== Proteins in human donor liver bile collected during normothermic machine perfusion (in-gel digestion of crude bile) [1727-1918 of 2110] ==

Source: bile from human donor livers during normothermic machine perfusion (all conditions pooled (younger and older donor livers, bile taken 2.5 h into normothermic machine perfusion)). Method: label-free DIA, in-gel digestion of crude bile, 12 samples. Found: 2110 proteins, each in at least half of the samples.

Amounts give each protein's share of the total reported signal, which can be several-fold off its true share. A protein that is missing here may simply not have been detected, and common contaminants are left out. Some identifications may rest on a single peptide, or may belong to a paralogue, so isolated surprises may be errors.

* Vesicle-associated membrane protein 8 (VAMP8) [16 ppm, seen in 7 of 12]
* Elongation factor Tu, mitochondrial (TUFM) [16 ppm, seen in 8 of 12]
* SH3 and multiple ankyrin repeat domains protein 2 (SHANK2) [16 ppm, seen in 7 of 12]
* Atlastin-3 (ATL3) [16 ppm, seen in 6 of 12]
* Heterogeneous nuclear ribonucleoprotein L (HNRNPL) [16 ppm, seen in 8 of 12]
* Broad substrate specificity ATP-binding cassette transporter ABCG2 (ABCG2) [16 ppm, seen in 8 of 12]
* Nicastrin (NCSTN) [16 ppm, seen in 7 of 12]
* Guanosine-3',5'-bis(diphosphate) 3'-pyrophosphohydrolase MESH1 (HDDC3) [16 ppm, seen in 9 of 12]
* Adapter SH3BGRL (SH3BGRL) [16 ppm, seen in 10 of 12]
* Polyadenylate-binding protein 4 (PABPC4) [16 ppm, seen in 7 of 12]
* Receptor-type tyrosine-protein phosphatase S (PTPRS) [16 ppm, seen in 10 of 12]
* NEDD8-activating enzyme E1 catalytic subunit (UBA3) [16 ppm, seen in 8 of 12]
* Alpha-tocopherol transfer protein (TTPA) [16 ppm, seen in 7 of 12]
* Vesicle-associated membrane protein-associated protein B/C (VAPB) [16 ppm, seen in 6 of 12]
* Interferon regulatory factor 3 (IRF3) [16 ppm, seen in 7 of 12]
* DNA topoisomerase 1 (TOP1) [16 ppm, seen in 7 of 12]
* Shootin-1 (SHTN1) [16 ppm, seen in 6 of 12]
* Immunoglobulin lambda variable 3-27 (IGLV3-27) [15 ppm, seen in 6 of 12]
* Lysophospholipase-like protein 1 (LYPLAL1) [15 ppm, seen in 8 of 12]
* Aconitate hydratase, mitochondrial (ACO2) [15 ppm, seen in 10 of 12]
* Dihydropyrimidinase-related protein 3 (DPYSL3) [15 ppm, seen in 8 of 12]
* Olfactomedin-like protein 3 (OLFML3) [15 ppm, seen in 10 of 12]
* Crk-like protein (CRKL) [15 ppm, seen in 7 of 12]
* Telomerase reverse transcriptase (TERT) [15 ppm, seen in 11 of 12]
* Hemoglobin subunit mu (HBM) [15 ppm, seen in 7 of 12]
* Ras-related protein Rab-18 (RAB18) [15 ppm, seen in 6 of 12]
* Forkhead box protein N3 (FOXN3) [15 ppm, seen in 6 of 12]
* Phosphomannomutase 2 (PMM2) [15 ppm, seen in 10 of 12]
* Serine/arginine-rich splicing factor 1 (SRSF1) [15 ppm, seen in 6 of 12]
* Glycosyltransferase 8 domain-containing protein 1 (GLT8D1) [15 ppm, seen in 8 of 12]
* Tyrosine aminotransferase (TAT) [15 ppm, seen in 6 of 12]
* Interleukin-18 (IL18) [15 ppm, seen in 6 of 12]
* Heterogeneous nuclear ribonucleoprotein M (HNRNPM) [15 ppm, seen in 7 of 12]
* Cytochrome b-c1 complex subunit Rieske, mitochondrial (UQCRFS1) [15 ppm, seen in 8 of 12]
* Valine--tRNA ligase (VARS1) [15 ppm, seen in 8 of 12]
* Dolichyl-diphosphooligosaccharide--protein glycosyltransferase subunit STT3B (STT3B) [15 ppm, seen in 7 of 12]
* SH2 domain-containing protein 4A (SH2D4A) [14 ppm, seen in 7 of 12]
* Hexokinase HKDC1 (HKDC1) [14 ppm, seen in 6 of 12]
* Sodium-coupled neutral amino acid transporter 4 (SLC38A4) [14 ppm, seen in 6 of 12]
* Poly [ADP-ribose] polymerase 1 (PARP1) [14 ppm, seen in 10 of 12]
* 5-phosphohydroxy-L-lysine phospho-lyase (PHYKPL) [14 ppm, seen in 8 of 12]
* Nectin-2 (NECTIN2) [14 ppm, seen in 9 of 12]
* Programmed cell death protein 6 (PDCD6) [14 ppm, seen in 7 of 12]
* Interferon-induced transmembrane protein 3 (IFITM3) [14 ppm, seen in 6 of 12]
* Transmembrane emp24 domain-containing protein 7 (TMED7) [14 ppm, seen in 6 of 12]
* Matrix metalloproteinase-15 (MMP15) [14 ppm, seen in 9 of 12]
* Axin interactor, dorsalization-associated protein (AIDA) [14 ppm]
* Proliferating cell nuclear antigen (PCNA) [14 ppm, seen in 8 of 12]
* Electrogenic aspartate/glutamate antiporter SLC25A13, mitochondrial (SLC25A13) [14 ppm, seen in 7 of 12]
* Aquaporin-1 (AQP1) [14 ppm, seen in 7 of 12]
* Nesprin-2 (SYNE2) [14 ppm, seen in 7 of 12]
* Small ribosomal subunit protein eS6 (RPS6) [14 ppm, seen in 6 of 12]
* Stress-70 protein, mitochondrial (HSPA9) [14 ppm, seen in 10 of 12]
* Coronin-7 (CORO7) [14 ppm, seen in 7 of 12]
* Trafficking protein particle complex subunit 3 (TRAPPC3) [14 ppm, seen in 8 of 12]
* RAC-beta serine/threonine-protein kinase (AKT2) [14 ppm, seen in 6 of 12]
* Laminin subunit beta-1 (LAMB1) [14 ppm, seen in 9 of 12]
* Microsomal glutathione S-transferase 2 (MGST2) [14 ppm, seen in 8 of 12]
* ATP-dependent RNA helicase DDX19A (DDX19A/DDX19B) [14 ppm, seen in 7 of 12]
* PDZ and LIM domain protein 1 (PDLIM1) [14 ppm]
* Glucose-6-phosphate exchanger SLC37A4 (SLC37A4) [14 ppm, seen in 7 of 12]
* Partitioning defective 6 homolog beta (PARD6B) [14 ppm, seen in 8 of 12]
* Dual specificity protein phosphatase 23 (DUSP23) [14 ppm, seen in 8 of 12]
* Nuclear mitotic apparatus protein 1 (NUMA1) [13 ppm, seen in 9 of 12]
* Proton-coupled folate transporter (SLC46A1) [13 ppm, seen in 6 of 12]
* Putative beta-actin-like protein 3 (POTEKP) [13 ppm, seen in 8 of 12]
* Serine protease HTRA1 (HTRA1) [13 ppm, seen in 11 of 12]
* Large ribosomal subunit protein uL14 (RPL23) [13 ppm, seen in 6 of 12]
* Transportin-1 (TNPO1) [13 ppm, seen in 10 of 12]
* Leucine--tRNA ligase, cytoplasmic (LARS1) [13 ppm, seen in 6 of 12]
* Eukaryotic translation initiation factor 3 subunit H (EIF3H) [13 ppm, seen in 8 of 12]
* Tumor-associated calcium signal transducer 2 (TACSTD2) [13 ppm, seen in 8 of 12]
* Hypoxia up-regulated protein 1 (HYOU1) [13 ppm]
* Disintegrin and metalloproteinase domain-containing protein 9 (ADAM9) [13 ppm, seen in 6 of 12]
* Presenilin-1 (PSEN1) [13 ppm, seen in 6 of 12]
* GDNF family receptor alpha-1 (GFRA1) [13 ppm, seen in 7 of 12]
* Deoxyribonuclease TATDN1 (TATDN1) [13 ppm, seen in 8 of 12]
* Probable bifunctional dTTP/UTP pyrophosphatase/methyltransferase protein (ASMTL) [13 ppm]
* Vacuolar protein sorting-associated protein 4B (VPS4B) [13 ppm, seen in 10 of 12]
* Carbohydrate sulfotransferase 4 (CHST4) [13 ppm, seen in 7 of 12]
* Large ribosomal subunit protein uL4 (RPL4) [13 ppm, seen in 7 of 12]
* ATP-dependent 6-phosphofructokinase, muscle type (PFKM) [13 ppm, seen in 10 of 12]
* Sorting nexin-1 (SNX1) [13 ppm, seen in 8 of 12]
* PDZK1-interacting protein 1 (PDZK1IP1) [13 ppm, seen in 7 of 12]
* Procollagen C-endopeptidase enhancer 1 (PCOLCE) [13 ppm, seen in 10 of 12]
* 2-oxoglutarate dehydrogenase complex component E1 (OGDH) [13 ppm, seen in 8 of 12]
* Host cell factor 1 (HCFC1/HCFC2) [13 ppm, seen in 6 of 12]
* Transmembrane emp24 domain-containing protein 4 (TMED4) [13 ppm, seen in 7 of 12]
* Rho guanine nucleotide exchange factor 10-like protein (ARHGEF10L) [13 ppm, seen in 8 of 12]
* Serine/threonine-protein kinase TAO3 (TAOK3) [13 ppm, seen in 8 of 12]
* Protocadherin Fat 4 (FAT4) [13 ppm, seen in 6 of 12]
* Heterogeneous nuclear ribonucleoprotein U-like protein 2 (HNRNPUL2) [13 ppm, seen in 9 of 12]
* Pancreatic secretory granule membrane major glycoprotein GP2 (GP2) [13 ppm, seen in 8 of 12]
* Multimerin-2 (MMRN2) [13 ppm, seen in 7 of 12]
* Syntaxin-2 (STX2) [12 ppm, seen in 6 of 12]
* Actin-binding LIM protein 1 (ABLIM1) [12 ppm, seen in 7 of 12]
* Large ribosomal subunit protein uL22 (RPL17) [12 ppm, seen in 7 of 12]
* Band 4.1-like protein 2 (EPB41L2) [12 ppm, seen in 7 of 12]
* Phytanoyl-CoA dioxygenase, peroxisomal (PHYH) [12 ppm, seen in 7 of 12]
* Protein SEC13 homolog (SEC13) [12 ppm, seen in 7 of 12]
* Anamorsin (CIAPIN1) [12 ppm, seen in 10 of 12]
* Eukaryotic initiation factor 4A-III (EIF4A3) [12 ppm, seen in 9 of 12]
* Vitamin K-dependent protein Z (PROZ) [12 ppm, seen in 6 of 12]
* 17-beta-hydroxysteroid dehydrogenase type 2 (HSD17B2) [12 ppm, seen in 8 of 12]
* Rap1 GTPase-GDP dissociation stimulator 1 (RAP1GDS1) [12 ppm, seen in 8 of 12]
* Monocarboxylate transporter 1 (SLC16A1) [12 ppm, seen in 6 of 12]
* Metalloproteinase inhibitor 2 (TIMP2) [12 ppm, seen in 8 of 12]
* Membrane-associated progesterone receptor component 2 (PGRMC2) [12 ppm, seen in 7 of 12]
* Thialysine N-epsilon-acetyltransferase (SAT2) [12 ppm, seen in 7 of 12]
* Schlafen family member 11 (SLFN11) [12 ppm, seen in 9 of 12]
* Phenylalanine--tRNA ligase beta subunit (FARSB) [12 ppm, seen in 11 of 12]
* Phosphatidate phosphatase LPIN2 (LPIN2) [12 ppm, seen in 8 of 12]
* Trefoil factor 2 (TFF2) [12 ppm, seen in 7 of 12]
* Interleukin-6 receptor subunit beta (IL6ST) [12 ppm, seen in 9 of 12]
* ATP-dependent RNA helicase DDX1 (DDX1) [12 ppm, seen in 7 of 12]
* Platelet-activating factor acetylhydrolase IB subunit alpha2 (PAFAH1B2) [12 ppm, seen in 9 of 12]
* Cysteine and histidine-rich domain-containing protein 1 (CHORDC1) [12 ppm, seen in 10 of 12]
* Leucine-rich repeat-containing protein 47 (LRRC47) [12 ppm, seen in 11 of 12]
* Immunoglobulin heavy variable 5-10-1 (IGHV5-10-1) [12 ppm, seen in 7 of 12]
* Catenin delta-1 (CTNND1) [12 ppm, seen in 10 of 12]
* 2-oxoglutarate dehydrogenase-like, mitochondrial (OGDHL) [12 ppm, seen in 7 of 12]
* ADP-ribosylhydrolase ARH3 (ADPRS) [11 ppm, seen in 7 of 12]
* Band 4.1-like protein 1 (EPB41L1) [11 ppm, seen in 7 of 12]
* Cysteine--tRNA ligase, cytoplasmic (CARS1) [11 ppm, seen in 9 of 12]
* Delta-1-pyrroline-5-carboxylate dehydrogenase, mitochondrial (ALDH4A1) [11 ppm, seen in 8 of 12]
* Very-long-chain (3R)-3-hydroxyacyl-CoA dehydratase 3 (HACD3) [11 ppm, seen in 9 of 12]
* Adenosine deaminase (ADA) [11 ppm, seen in 6 of 12]
* Translocator protein (TSPO) [11 ppm, seen in 8 of 12]
* Testin (TES) [11 ppm, seen in 8 of 12]
* Ras-related protein Rab-1A (RAB1A) [11 ppm, seen in 8 of 12]
* Amino acid transporter heavy chain SLC3A1 (SLC3A1) [11 ppm, seen in 6 of 12]
* Coatomer subunit zeta-1 (COPZ1) [11 ppm, seen in 6 of 12]
* COP9 signalosome complex subunit 7a (COPS7A) [11 ppm, seen in 8 of 12]
* Ras GTPase-activating protein-binding protein 1 (G3BP1) [11 ppm, seen in 7 of 12]
* Lengsin (LGSN) [11 ppm, seen in 7 of 12]
* Enhancer of rudimentary homolog (ERH) [11 ppm, seen in 7 of 12]
* Ribonucleoside-diphosphate reductase large subunit (RRM1) [11 ppm, seen in 6 of 12]
* Endonuclease domain-containing 1 protein (ENDOD1) [11 ppm, seen in 7 of 12]
* Mitochondrial amidoxime reducing component 2 (MTARC2) [11 ppm, seen in 6 of 12]
* Polypeptide N-acetylgalactosaminyltransferase 1 (GALNT1) [11 ppm, seen in 8 of 12]
* Ras-related C3 botulinum toxin substrate 2 (RAC2) [11 ppm, seen in 9 of 12]
* Laminin subunit alpha-5 (LAMA5) [11 ppm, seen in 6 of 12]
* Damage-control phosphatase ARMT1 (ARMT1) [11 ppm, seen in 8 of 12]
* Protein CREG1 (CREG1) [10 ppm, seen in 7 of 12]
* DnaJ homolog subfamily C member 5 (DNAJC5) [10 ppm, seen in 7 of 12]
* Suppressor of tumorigenicity 14 protein (ST14) [10 ppm, seen in 6 of 12]
* BRISC and BRCA1-A complex member 2 (BABAM2) [10 ppm, seen in 6 of 12]
* Deoxynucleoside triphosphate triphosphohydrolase SAMHD1 (SAMHD1) [10 ppm, seen in 7 of 12]
* GMP synthase [glutamine-hydrolyzing] (GMPS) [10 ppm, seen in 8 of 12]
* Actin-related protein 2/3 complex subunit 5-like protein (ARPC5L) [10 ppm, seen in 8 of 12]
* Leucine-rich repeat-containing protein 40 (LRRC40) [10 ppm]
* Coagulation factor VII (F7) [10 ppm, seen in 7 of 12]
* Sodium-dependent phosphate transport protein 3 (SLC17A2) [10 ppm, seen in 7 of 12]
* N-alpha-acetyltransferase 50 (NAA50) [10 ppm, seen in 9 of 12]
* Protein ERGIC-53 (LMAN1) [10 ppm, seen in 6 of 12]
* Zyxin (ZYX) [10 ppm, seen in 9 of 12]
* Trans-Golgi network integral membrane protein 2 (TGOLN2) [10 ppm, seen in 7 of 12]
* Glypican-4 (GPC4) [10 ppm, seen in 6 of 12]
* Centromere-associated protein E (CENPE) [10 ppm, seen in 8 of 12]
* UDP-glucuronosyltransferase 2B7 (UGT2B7) [10 ppm, seen in 6 of 12]
* Proprotein convertase subtilisin/kexin type 6 (PCSK6) [10 ppm, seen in 7 of 12]
* NADH-cytochrome b5 reductase 1 (CYB5R1) [10 ppm, seen in 6 of 12]
* Gamma-adducin (ADD3) [9.9 ppm, seen in 6 of 12]
* Succinate--CoA ligase [GDP-forming] subunit beta, mitochondrial (SUCLG2) [9.9 ppm, seen in 9 of 12]
* Mitochondrial adenyl nucleotide antiporter SLC25A24 (SLC25A24) [9.8 ppm, seen in 8 of 12]
* Geranylgeranyl transferase type-2 subunit alpha (RABGGTA) [9.8 ppm, seen in 9 of 12]
* Nucleoside diphosphate kinase 3 (NME3) [9.8 ppm]
* Tropomodulin-1 (TMOD1) [9.7 ppm, seen in 8 of 12]
* Succinate--CoA ligase [ADP/GDP-forming] subunit alpha, mitochondrial (SUCLG1) [9.7 ppm, seen in 6 of 12]
* Uridine 5'-monophosphate synthase (UMPS) [9.7 ppm, seen in 6 of 12]
* Polypeptide N-acetylgalactosaminyltransferase 4 (GALNT4) [9.7 ppm, seen in 7 of 12]
* Transmembrane 9 superfamily member 2 (TM9SF2) [9.7 ppm, seen in 7 of 12]
* O-phosphoseryl-tRNA(Sec) selenium transferase (SEPSECS) [9.7 ppm, seen in 6 of 12]
* 2-amino-3-carboxymuconate-6-semialdehyde decarboxylase (ACMSD) [9.7 ppm, seen in 7 of 12]
* Translation initiation factor eIF2B subunit alpha (EIF2B1) [9.6 ppm, seen in 10 of 12]
* Glucosidase 2 subunit beta (PRKCSH) [9.6 ppm, seen in 11 of 12]
* Protein adenylyltransferase SelO, mitochondrial (SELENOO) [9.6 ppm, seen in 8 of 12]
* Innate immunity activator protein (INAVA) [9.5 ppm, seen in 8 of 12]
* Ribosomal protein S6 kinase alpha-3 (RPS6KA3) [9.5 ppm, seen in 6 of 12]
* Epsilon-sarcoglycan (SGCE) [9.5 ppm, seen in 6 of 12]
* Deoxyribose-phosphate aldolase (DERA) [9.4 ppm, seen in 9 of 12]
* Methionine aminopeptidase 2 (METAP2) [9.4 ppm, seen in 10 of 12]
* Methylosome protein WDR77 (WDR77) [9.4 ppm, seen in 7 of 12]
* Thioredoxin-related transmembrane protein 1 (TMX1) [9.4 ppm, seen in 6 of 12]
* ADP-ribosyl cyclase/cyclic ADP-ribose hydrolase 1 (CD38) [9.4 ppm, seen in 6 of 12]
* Isovaleryl-CoA dehydrogenase, mitochondrial (IVD) [9.4 ppm, seen in 6 of 12]
* Ectonucleotide pyrophosphatase/phosphodiesterase family member 3 (ENPP3) [9.3 ppm, seen in 7 of 12]
* Ubiquitin-associated domain-containing protein 1 (UBAC1) [9.2 ppm, seen in 6 of 12]
* Beta-sarcoglycan (SGCB) [9.2 ppm, seen in 6 of 12]
* SH3 domain-binding glutamic acid-rich-like protein 2 (SH3BGRL2) [9.2 ppm, seen in 7 of 12]
* Acyl-coenzyme A thioesterase 13 (ACOT13) [9.2 ppm, seen in 7 of 12]
* Signal transducer and activator of transcription 1-alpha/beta (STAT1) [9.1 ppm, seen in 6 of 12]